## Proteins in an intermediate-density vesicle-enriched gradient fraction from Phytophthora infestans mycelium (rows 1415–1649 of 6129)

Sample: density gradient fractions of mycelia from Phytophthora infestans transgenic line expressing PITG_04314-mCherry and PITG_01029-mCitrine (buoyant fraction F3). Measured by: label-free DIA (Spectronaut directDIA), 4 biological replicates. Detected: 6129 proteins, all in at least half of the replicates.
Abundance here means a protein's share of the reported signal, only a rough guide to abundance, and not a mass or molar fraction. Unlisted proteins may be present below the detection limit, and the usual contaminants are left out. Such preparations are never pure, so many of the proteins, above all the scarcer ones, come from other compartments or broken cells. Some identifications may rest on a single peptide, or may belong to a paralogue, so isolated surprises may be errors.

PITG_03492 exportin-2-like protein [transcript=PITG_03492-t26_1] [60 ppm]
PITG_04603 conserved hypothetical protein [transcript=PITG_04603-t26_1] [60 ppm]
PITG_15705 dihydrolipoamide succinyltransferase, putative [transcript=PITG_15705-t26_1] [60 ppm]
PITG_13366 conserved hypothetical protein [transcript=PITG_13366-t26_1] [60 ppm]
PITG_01223 conserved hypothetical protein [transcript=PITG_01223-t26_1] [60 ppm]
PITG_05991 FKBP-type peptidyl-prolyl cis-trans isomerase, putative [transcript=PITG_05991-t26_1] [60 ppm]
PITG_17026 palmitoyltransferase, putative [transcript=PITG_17026-t26_1] [60 ppm]
PITG_03790 conserved hypothetical protein [transcript=PITG_03790-t26_1] [59 ppm]
PITG_03478 conserved hypothetical protein [transcript=PITG_03478-t26_1] [59 ppm]
PITG_07285 conserved hypothetical protein [transcript=PITG_07285-t26_1] [59 ppm]
PITG_17952 Major Facilitator Superfamily (MFS) [transcript=PITG_17952-t26_1] [59 ppm]
PITG_18168 conserved hypothetical protein [transcript=PITG_18168-t26_1] [59 ppm]
PITG_14284 conserved hypothetical protein [transcript=PITG_14284-t26_1] [59 ppm]
PITG_09092 nucleoside diphosphate kinase, putative [transcript=PITG_09092-t26_1] [59 ppm]
PITG_18005 conserved hypothetical protein [transcript=PITG_18005-t26_1] [59 ppm]
PITG_00279 ubiquitin carboxyl-terminal hydrolase, putative [transcript=PITG_00279-t26_1] [59 ppm]
PITG_20718 conserved hypothetical protein [transcript=PITG_20718-t26_1] [59 ppm]
PITG_11993 glycoside hydrolase, putative [transcript=PITG_11993-t26_1] [59 ppm]
PITG_19750 conserved hypothetical protein [transcript=PITG_19750-t26_1] [59 ppm]
PITG_00208 protein kinase, putative [transcript=PITG_00208-t26_1] [59 ppm]
PITG_08676 26S proteasome non-ATPase regulatory subunit 14, putative [transcript=PITG_08676-t26_1] [58 ppm]
PITG_04487 conserved hypothetical protein [transcript=PITG_04487-t26_1] [58 ppm]
PITG_02621 CTP synthase, putative [transcript=PITG_02621-t26_1] [58 ppm]
PITG_06255 conserved hypothetical protein [transcript=PITG_06255-t26_1] [58 ppm]
PITG_03095 carbohydrate-binding protein, putative [transcript=PITG_03095-t26_1] [58 ppm]
PITG_06767 Gpr7 transmembrane protein [transcript=PITG_06767-t26_1] [58 ppm]
PITG_10819 midasin-like protein [transcript=PITG_10819-t26_1] [58 ppm]
PITG_17983 adenylosuccinate lyase [transcript=PITG_17983-t26_1] [58 ppm]
PITG_11889 putative GPI-anchored serine-threonine rich hypothetical protein [transcript=PITG_11889-t26_1] [58 ppm]
PITG_20799 conserved hypothetical protein [transcript=PITG_20799-t26_1] [58 ppm]
PITG_03593 alanine aminotransferase 2 [transcript=PITG_03593-t26_1] [58 ppm]
PITG_05553 D-lactate dehydrogenase, putative [transcript=PITG_05553-t26_1] [58 ppm]
PITG_10317 endothelin-converting enzyme, metalloprotease family M13, putative [transcript=PITG_10317-t26_1] [58 ppm]
PITG_17263 regulator of microtubule dynamics protein, putative [transcript=PITG_17263-t26_1] [58 ppm]
PITG_01121 ras family GTPase, putative [transcript=PITG_01121-t26_1] [58 ppm]
PITG_09456 nitroreductase family, putative [transcript=PITG_09456-t26_1] [58 ppm]
PITG_04376 conserved hypothetical protein [transcript=PITG_04376-t26_1] [58 ppm]
PITG_00756 carboxypeptidase, putative [transcript=PITG_00756-t26_1] [58 ppm]
PITG_16705 secreted RxLR effector peptide protein, putative [transcript=PITG_16705-t26_1] [57 ppm]
PITG_02728 inositol-3,4-bisphosphate 4-phosphatase, putative [transcript=PITG_02728-t26_1] [57 ppm]
PITG_07880 betaine aldehyde dehydrogenase [transcript=PITG_07880-t26_1] [57 ppm]
PITG_08463 coatomer subunit epsilon, putative [transcript=PITG_08463-t26_1] [57 ppm]
PITG_20866 beta-glucan synthesis-associated protein [transcript=PITG_20866-t26_1] [57 ppm]
PITG_08980 conserved hypothetical protein [transcript=PITG_08980-t26_1] [57 ppm]
PITG_08462 actin-related protein 2/3 complex subunit 3, putative [transcript=PITG_08462-t26_1] [57 ppm]
PITG_11424 conserved hypothetical protein [transcript=PITG_11424-t26_1] [57 ppm]
PITG_01778 soluble pyridine nucleotide transhydrogenase, putative [transcript=PITG_01778-t26_1] [57 ppm]
PITG_12797 regulator of nonsense transcripts 2, putative [transcript=PITG_12797-t26_1] [57 ppm]
PITG_03416 cysteine protease family C01A, putative [transcript=PITG_03416-t26_1] [57 ppm]
PITG_17245 conserved hypothetical protein [transcript=PITG_17245-t26_1] [57 ppm]
PITG_09702 conserved hypothetical protein [transcript=PITG_09702-t26_1] [57 ppm]
PITG_12881 dolichyl-diphosphooligosaccharide-protein glycosyltransferase subunit, putative [transcript=PITG_12881-t26_1] [56 ppm]
PITG_13302 calcineurin-like phosphoesterase [transcript=PITG_13302-t26_1] [56 ppm]
PITG_19550 phosphatidylserine decarboxylase, putative [transcript=PITG_19550-t26_1] [56 ppm]
PITG_02260 C2 domain-containing protein, putative [transcript=PITG_02260-t26_1] [56 ppm]
PITG_00505 ubiquitin-conjugating enzyme E2, putative [transcript=PITG_00505-t26_1] [56 ppm]
PITG_05609 conserved hypothetical protein [transcript=PITG_05609-t26_1] [56 ppm]
PITG_07790 peroxisomal (S)-2-hydroxy-acid oxidase, putative [transcript=PITG_07790-t26_1] [56 ppm]
PITG_09870 metalloprotease family M13, putative [transcript=PITG_09870-t26_1] [56 ppm]
PITG_05778 conserved hypothetical protein [transcript=PITG_05778-t26_1] [56 ppm]
PITG_08195 conserved hypothetical protein [transcript=PITG_08195-t26_1] [56 ppm]
PITG_15654 conserved hypothetical protein [transcript=PITG_15654-t26_1] [56 ppm]
PITG_07656 ubiquitin-specific protease, putative [transcript=PITG_07656-t26_1] [56 ppm]
PITG_07715 ATP-binding Cassette (ABC) Superfamily [transcript=PITG_07715-t26_1] [56 ppm]
PITG_17394 developmentally-regulated GTP-binding protein 1 [transcript=PITG_17394-t26_1] [56 ppm]
PITG_11569 metalloprotease family M17, putative [transcript=PITG_11569-t26_1] [56 ppm]
PITG_11734 50S ribosomal protein L3-2 [transcript=PITG_11734-t26_1] [55 ppm]
PITG_18374 lysophosphatidylcholine acyltransferase, putative [transcript=PITG_18374-t26_1] [55 ppm]
PITG_09005 conserved hypothetical protein [transcript=PITG_09005-t26_1] [55 ppm]
PITG_08014 proteasome subunit beta type-2, putative [transcript=PITG_08014-t26_1] [55 ppm]
PITG_10980 phosphatidylinositol-4-phosphate-5-kinase (Pi-PIPK-D2) [transcript=PITG_10980-t26_1] [55 ppm]
PITG_15642 conserved hypothetical protein [transcript=PITG_15642-t26_1] [55 ppm]
PITG_12646 Crinkler (CRN) family protein [transcript=PITG_12646-t26_1] [55 ppm]
PITG_13768 acyl-CoA-binding domain-containing protein, putative [transcript=PITG_13768-t26_1] [55 ppm]
PITG_03633 tRNA wybutosine-synthesizing protein, putative [transcript=PITG_03633-t26_1] [55 ppm]
PITG_18747 GlcNac transferase [transcript=PITG_18747-t26_1] [55 ppm]
PITG_02261 C2 domain-containing protein, putative [transcript=PITG_02261-t26_1] [55 ppm]
PITG_15615 short/branched chain specific acyl-CoA dehydrogenase, putative [transcript=PITG_15615-t26_1] [55 ppm]
PITG_10888 Resistance-Nodulation-Cell Division (RND) Superfamily [transcript=PITG_10888-t26_1] [54 ppm]
PITG_00262 nuclear pore complex protein Nup93-like protein [transcript=PITG_00262-t26_1] [54 ppm]
PITG_02494 conserved hypothetical protein [transcript=PITG_02494-t26_1] [54 ppm]
PITG_01429 serine protease family S33, putative [transcript=PITG_01429-t26_1] [54 ppm]
PITG_17787 Arsenite-Antimonite (ArsAB) Efflux Family [transcript=PITG_17787-t26_1] [54 ppm]
PITG_08059 conserved hypothetical protein [transcript=PITG_08059-t26_1] [54 ppm]
PITG_08342 conserved hypothetical protein [transcript=PITG_08342-t26_1] [54 ppm]
PITG_11656 long-chain-fatty-acid-CoA ligase, putative [transcript=PITG_11656-t26_1] [54 ppm]
PITG_00045 myosin-like protein [transcript=PITG_00045-t26_1] [54 ppm]
PITG_21127 adenine phosphoribosyltransferase, putative [transcript=PITG_21127-t26_1] [54 ppm]
PITG_18107 Der1-like family, putative [transcript=PITG_18107-t26_1] [54 ppm]
PITG_06075 conserved hypothetical protein [transcript=PITG_06075-t26_1] [54 ppm]
PITG_09611 small ubiquitin-like modifier (SUMO), putative [transcript=PITG_09611-t26_1] [54 ppm]
PITG_22107 conserved hypothetical protein [transcript=PITG_22107-t26_1] [54 ppm]
PITG_10968 CCR4-NOT transcription complex subunit, putative [transcript=PITG_10968-t26_1] [54 ppm]
PITG_10140 Mitochondrial Carrier (MC) Family [transcript=PITG_10140-t26_1] [54 ppm]
PITG_10442 conserved hypothetical protein [transcript=PITG_10442-t26_1] [54 ppm]
PITG_12347 conserved hypothetical protein [transcript=PITG_12347-t26_1] [54 ppm]
PITG_09862 conserved hypothetical protein [transcript=PITG_09862-t26_1] [53 ppm]
PITG_10152 calcium-binding atopy-related autoantigen-like protein [transcript=PITG_10152-t26_1] [53 ppm]
PITG_10939 conserved hypothetical protein [transcript=PITG_10939-t26_1] [53 ppm]
PITG_11458 prostaglandin E synthase, putative [transcript=PITG_11458-t26_1] [53 ppm]
PITG_10832 protein recA [transcript=PITG_10832-t26_1] [53 ppm]
PITG_01181 conserved hypothetical protein [transcript=PITG_01181-t26_1] [53 ppm]
PITG_02812 type I inositol-3,4-bisphosphate 4-phosphatase, putative [transcript=PITG_02812-t26_1] [53 ppm]
PITG_07051 Poly(A)-specific ribonuclease PARN-like protein [transcript=PITG_07051-t26_1] [53 ppm]
PITG_03044 autophagy-related protein, putative [transcript=PITG_03044-t26_1] [53 ppm]
PITG_01508 conserved hypothetical protein [transcript=PITG_01508-t26_1] [53 ppm]
PITG_00518 nucleoredoxin, putative [transcript=PITG_00518-t26_1] [53 ppm]
PITG_04838 cytosol aminopeptidase, putative [transcript=PITG_04838-t26_1] [53 ppm]
PITG_03616 conserved hypothetical protein [transcript=PITG_03616-t26_1] [53 ppm]
PITG_09875 AP-4 complex subunit mu-1, putative [transcript=PITG_09875-t26_1] [53 ppm]
PITG_08681 elongation factor G, mitochondrial precursor [transcript=PITG_08681-t26_1] [52 ppm]
PITG_03224 conserved hypothetical protein [transcript=PITG_03224-t26_1] [52 ppm]
PITG_18375 UDP-glucose 6-dehydrogenase [transcript=PITG_18375-t26_1] [52 ppm]
PITG_01627 alcohol dehydrogenase, putative [transcript=PITG_01627-t26_1] [52 ppm]
PITG_13832 delta-aminolevulinic acid dehydratase, putative [transcript=PITG_13832-t26_1] [52 ppm]
PITG_02447 conserved hypothetical protein [transcript=PITG_02447-t26_1] [52 ppm]
PITG_00622 vacuolar protein sorting-associated protein 18 [transcript=PITG_00622-t26_1] [52 ppm]
PITG_13252 conserved hypothetical protein [transcript=PITG_13252-t26_1] [52 ppm]
PITG_11139 P-type ATPase (P-ATPase) Superfamily [transcript=PITG_11139-t26_1] [52 ppm]
PITG_09995 conserved hypothetical protein [transcript=PITG_09995-t26_1] [52 ppm]
PITG_09706 proteasome subunit beta, putative [transcript=PITG_09706-t26_1] [52 ppm]
PITG_02729 chromodomain protein, putative [transcript=PITG_02729-t26_1] [52 ppm]
PITG_17522 crinkler (CRN) family protein, putative [transcript=PITG_17522-t26_1] [52 ppm]
PITG_12174 conserved hypothetical protein [transcript=PITG_12174-t26_1] [52 ppm]
PITG_14398 vacuolar amino acid transporter, putative [transcript=PITG_14398-t26_1] [52 ppm]
PITG_12528 conserved hypothetical protein [transcript=PITG_12528-t26_1] [52 ppm]
PITG_15278 secreted RxLR effector peptide protein, putative [transcript=PITG_15278-t26_1] [52 ppm]
PITG_01045 tRNA pseudouridine synthase D (TruD), putative [transcript=PITG_01045-t26_1] [52 ppm]
PITG_06114 conserved hypothetical protein [transcript=PITG_06114-t26_1] [52 ppm]
PITG_18459 conserved hypothetical protein [transcript=PITG_18459-t26_1] [52 ppm]
PITG_03156 pre-rRNA-processing protein TSR1 [transcript=PITG_03156-t26_1] [52 ppm]
PITG_00867 conserved hypothetical protein [transcript=PITG_00867-t26_1] [51 ppm]
PITG_13235 putative P-type ATPase [transcript=PITG_13235-t26_1] [51 ppm]
PITG_05627 conserved hypothetical protein [transcript=PITG_05627-t26_1] [51 ppm]
PITG_07279 transmembrane protein, putative [transcript=PITG_07279-t26_1] [51 ppm]
PITG_01703 ADP-ribosylation factor GTPase-activating protein, putative [transcript=PITG_01703-t26_1] [51 ppm]
PITG_00274 ryanodine-inositol 1,4,5-triphosphate receptor Ca2 channel (RIR-CaC) family protein [transcript=PITG_00274-t26_1] [51 ppm]
PITG_06910 Mitochondrial Carrier (MC) Family [transcript=PITG_06910-t26_1] [51 ppm]
PITG_10020 glucosidase 2 subunit beta-like protein [transcript=PITG_10020-t26_1] [51 ppm]
PITG_02858 L-allo-threonine aldolase [transcript=PITG_02858-t26_1] [51 ppm]
PITG_01034 Mitochondrial Carrier (MC) Family [transcript=PITG_01034-t26_1] [50 ppm]
PITG_06698 ATP-binding Cassette (ABC) Superfamily [transcript=PITG_06698-t26_1] [50 ppm]
PITG_09218 secreted RxLR effector peptide protein, putative [transcript=PITG_09218-t26_1] [50 ppm]
PITG_18095 transmembrane protein, putative [transcript=PITG_18095-t26_1] [50 ppm]
PITG_14887 conserved hypothetical protein [transcript=PITG_14887-t26_1] [50 ppm]
PITG_03295 copper-transporting ATPase, putative [transcript=PITG_03295-t26_1] [50 ppm]
PITG_13176 diaminopimelate decarboxylase, putative [transcript=PITG_13176-t26_1] [50 ppm]
PITG_03574 serine/threonine-protein phosphatase 4 catalytic subunit [transcript=PITG_03574-t26_1] [50 ppm]
PITG_07027 isocitrate lyase [transcript=PITG_07027-t26_1] [50 ppm]
PITG_01300 DNA topoisomerase 2 DNA gyrase B [transcript=PITG_01300-t26_1] [50 ppm]
PITG_21568 histone H1, putative [transcript=PITG_21568-t26_1] [50 ppm]
PITG_10590 kynurenine-oxoglutarate transaminase, putative [transcript=PITG_10590-t26_1] [50 ppm]
PITG_10119 ubiquitin-specific protease, putative [transcript=PITG_10119-t26_1] [50 ppm]
PITG_19730 2-acylglycerol O-acyltransferase, putative [transcript=PITG_19730-t26_1] [50 ppm]
PITG_05591 conserved hypothetical protein [transcript=PITG_05591-t26_1] [49 ppm]
PITG_01679 conserved hypothetical protein [transcript=PITG_01679-t26_1] [49 ppm]
PITG_17489 conserved hypothetical protein [transcript=PITG_17489-t26_1] [49 ppm]
PITG_04709 DNA ligase, putative [transcript=PITG_04709-t26_1] [49 ppm]
PITG_09443 prefoldin subunit 2, putative [transcript=PITG_09443-t26_1] [49 ppm]
PITG_09506 30S ribosomal protein S5, putative [transcript=PITG_09506-t26_1] [49 ppm]
PITG_17908 urease accessory protein ureG, putative [transcript=PITG_17908-t26_1] [49 ppm]
PITG_02079 conserved hypothetical protein [transcript=PITG_02079-t26_1] [49 ppm]
PITG_19163 ATP-dependent RNA helicase, putative [transcript=PITG_19163-t26_1] [49 ppm]
PITG_12683 conserved hypothetical protein [transcript=PITG_12683-t26_1] [49 ppm]
PITG_13912 conserved hypothetical protein [transcript=PITG_13912-t26_1] [49 ppm]
PITG_00967 conserved hypothetical protein [transcript=PITG_00967-t26_1] [49 ppm]
PITG_20378 conserved hypothetical protein [transcript=PITG_20378-t26_1] [49 ppm]
PITG_17925 pentafunctional AROM polypeptide, putative [transcript=PITG_17925-t26_1] [49 ppm]
PITG_06762 conserved hypothetical protein [transcript=PITG_06762-t26_1] [49 ppm]
PITG_13588 conserved hypothetical protein [transcript=PITG_13588-t26_1] [49 ppm]
PITG_01094 26S proteasome non-ATPase regulatory subunit 11, putative [transcript=PITG_01094-t26_1] [49 ppm]
PITG_00663 rRNA methyltransferase, putative [transcript=PITG_00663-t26_1] [49 ppm]
PITG_02711 oligopeptidase A, putative [transcript=PITG_02711-t26_1] [49 ppm]
PITG_13849 GDP-mannose transporter, putative [transcript=PITG_13849-t26_1] [49 ppm]
PITG_03146 conserved hypothetical protein [transcript=PITG_03146-t26_1] [49 ppm]
PITG_06732 acyl-CoA dehydrogenase, putative [transcript=PITG_06732-t26_1] [49 ppm]
PITG_10926 fatty acid synthase subunit alpha, putative [transcript=PITG_10926-t26_1] [48 ppm]
PITG_19932 nicotinate-nucleotide pyrophosphorylase, putative [transcript=PITG_19932-t26_1] [48 ppm]
PITG_05690 ubiquitin activating enzyme, E1 family, putative [transcript=PITG_05690-t26_1] [48 ppm]
PITG_01858 Der1-like family, putative [transcript=PITG_01858-t26_1] [48 ppm]
PITG_02797 ribosomal RNA large subunit methyltransferase N, putative [transcript=PITG_02797-t26_1] [48 ppm]
PITG_05354 asparaginyl-tRNA synthetase [transcript=PITG_05354-t26_1] [48 ppm]
PITG_09600 conserved hypothetical protein [transcript=PITG_09600-t26_1] [48 ppm]
PITG_19314 replication factor C subunit 3 [transcript=PITG_19314-t26_1] [48 ppm]
PITG_17987 conserved hypothetical protein [transcript=PITG_17987-t26_1] [48 ppm]
PITG_20251 Sulfate Permease (SulP) Family [transcript=PITG_20251-t26_1] [48 ppm]
PITG_17753 NADP-dependent malic enzyme [transcript=PITG_17753-t26_1] [48 ppm]
PITG_13718 conserved hypothetical protein [transcript=PITG_13718-t26_1] [48 ppm]
PITG_00715 thioredoxin, putative [transcript=PITG_00715-t26_1] [48 ppm]
PITG_03027 UDP-N-acetylhexosamine pyrophosphorylase, putative [transcript=PITG_03027-t26_1] [48 ppm]
PITG_03113 conserved hypothetical protein [transcript=PITG_03113-t26_1] [47 ppm]
PITG_18755 SDA1 family protein [transcript=PITG_18755-t26_1] [47 ppm]
PITG_16061 sodium/potassium-transporting ATPase subunit alpha, putative [transcript=PITG_16061-t26_1] [47 ppm]
PITG_09315 conserved hypothetical protein [transcript=PITG_09315-t26_1] [47 ppm]
PITG_18185 phospholipase D, Pi-sPLD-like-1 [transcript=PITG_18185-t26_1] [47 ppm]
PITG_13762 flavodoxin-like protein [transcript=PITG_13762-t26_1] [47 ppm]
PITG_04395 pre-mRNA-processing protein, putative [transcript=PITG_04395-t26_1] [47 ppm]
PITG_07080 conserved hypothetical protein [transcript=PITG_07080-t26_1] [47 ppm]
PITG_00506 syntaxin 7-like protein [transcript=PITG_00506-t26_1] [47 ppm]
PITG_16528 hsp70-like protein [transcript=PITG_16528-t26_1] [47 ppm]
PITG_09525 ribosomal protein L23, putative [transcript=PITG_09525-t26_1] [47 ppm]
PITG_02348 conserved hypothetical protein [transcript=PITG_02348-t26_1] [47 ppm]
PITG_06556 transmembrane protein, putative [transcript=PITG_06556-t26_1] [47 ppm]
PITG_00662 conserved hypothetical protein [transcript=PITG_00662-t26_1] [47 ppm]
PITG_17992 P-3 complex subunit mu, putative [transcript=PITG_17992-t26_1] [47 ppm]
PITG_17130 glyceraldehyde-3-phosphate dehydrogenase, putative [transcript=PITG_17130-t26_1] [46 ppm]
PITG_11685 conserved hypothetical protein [transcript=PITG_11685-t26_1] [46 ppm]
PITG_14282 conserved hypothetical protein [transcript=PITG_14282-t26_1] [46 ppm]
PITG_07088 Major Facilitator Superfamily (MFS) [transcript=PITG_07088-t26_1] [46 ppm]
PITG_02992 tyrosyl-tRNA synthetase, putative [transcript=PITG_02992-t26_1] [46 ppm]
PITG_06242 conserved hypothetical protein [transcript=PITG_06242-t26_1] [46 ppm]
PITG_18951 carbohydrate-binding protein, putative [transcript=PITG_18951-t26_1] [46 ppm]
PITG_22472 conserved hypothetical protein [transcript=PITG_22472-t26_1] [46 ppm]
PITG_02597 DnaJ subfamily B protein [transcript=PITG_02597-t26_1] [46 ppm]
PITG_13296 aldose 1-epimerase, putative [transcript=PITG_13296-t26_1] [46 ppm]
PITG_03711 serine/threonine-protein phosphatase 2A regulatory subunit B', putative [transcript=PITG_03711-t26_1] [46 ppm]
PITG_06832 ubiquitin-specific protease, putative [transcript=PITG_06832-t26_1] [46 ppm]
PITG_00110 cytochrome c1 heme lyase, putative [transcript=PITG_00110-t26_1] [46 ppm]
PITG_13185 conserved hypothetical protein [transcript=PITG_13185-t26_1] [46 ppm]
PITG_03246 conserved hypothetical protein [transcript=PITG_03246-t26_1] [46 ppm]
PITG_16073 alcohol dehydrogenase, putative [transcript=PITG_16073-t26_1] [46 ppm]
PITG_02698 conserved hypothetical protein [transcript=PITG_02698-t26_1] [46 ppm]
PITG_05759 conserved hypothetical protein [transcript=PITG_05759-t26_1] [46 ppm]
PITG_13275 conserved hypothetical protein [transcript=PITG_13275-t26_1] [46 ppm]
PITG_09290 conserved hypothetical protein [transcript=PITG_09290-t26_1] [45 ppm]
PITG_10445 DNA-directed RNA polymerase I, II, and III subunit RPABC1, putative [transcript=PITG_10445-t26_1] [45 ppm]
PITG_05664 choline/Carnitine O-acyltransferase, putative [transcript=PITG_05664-t26_1] [45 ppm]
PITG_20907 cobalamin synthesis protein, putative [transcript=PITG_20907-t26_1] [45 ppm]
PITG_10993 CASP-like protein [transcript=PITG_10993-t26_1] [45 ppm]
PITG_13043 conserved hypothetical protein [transcript=PITG_13043-t26_1] [45 ppm]
PITG_15639 hypothetical protein [transcript=PITG_15639-t26_1] [45 ppm]
PITG_14852 lipoic acid synthetase, mitochondrial precursor [transcript=PITG_14852-t26_1] [45 ppm]
PITG_05610 conserved hypothetical protein [transcript=PITG_05610-t26_1] [45 ppm]
PITG_11650 conserved hypothetical protein [transcript=PITG_11650-t26_1] [45 ppm]
PITG_12905 transmembrane protein, putative [transcript=PITG_12905-t26_1] [45 ppm]